**Plasma metabolites in humans after 71 hours of low-dose glucagon versus saline infusion, HILIC negative mode**

Healthy adults with overweight or obesity were randomized to a 72-hour continuous intravenous infusion of either saline or glucagon at 12.5 ng/kg/min, given as inpatients, and fasted plasma was collected near the end of the infusion. Glucagon is the pancreatic hormone that opposes insulin: it raises hepatic glucose output and promotes gluconeogenesis, fatty acid oxidation and ketogenesis.

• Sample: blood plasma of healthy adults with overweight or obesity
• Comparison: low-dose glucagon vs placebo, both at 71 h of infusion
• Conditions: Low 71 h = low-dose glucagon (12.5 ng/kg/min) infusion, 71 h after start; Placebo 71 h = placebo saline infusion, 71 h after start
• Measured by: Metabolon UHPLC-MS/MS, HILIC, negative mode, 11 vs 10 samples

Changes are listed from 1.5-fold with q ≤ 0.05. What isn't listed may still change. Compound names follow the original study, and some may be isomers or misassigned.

Of 106 compounds compared, 6 were higher and 3 lower in “Low 71 h” than in “Placebo 71 h”.

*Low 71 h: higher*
metabolite	fold	consistent_replicates	q
3-Hydroxybutyric acid	4.1-fold	11/11	0.004
Suberic acid	2-fold	11/11	0.009
Homocitrulline	1.8-fold	11/11	0.05
Mannose	1.7-fold	11/11	0.004
N-Formylanthranilic acid	1.7-fold	10/11	0.009
Phenylpyruvic acid	1.6-fold	11/11	0.02

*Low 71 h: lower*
name	fold	consistent_replicates	q
2,3-Dihydroxybutyric acid	2.5-fold	11/11	0.004
S-Methylcysteine	2.4-fold	11/11	0.004
N-delta-Acetylornithine	2.1-fold	9/11	0.04

The ketone body 3-hydroxybutyrate was about fourfold higher with glucagon. Suberic acid, a dicarboxylic acid formed by omega-oxidation of fatty acids, was also raised, in keeping with heavier fat oxidation. Because separate groups of people are compared, some differences may partly reflect individual variation.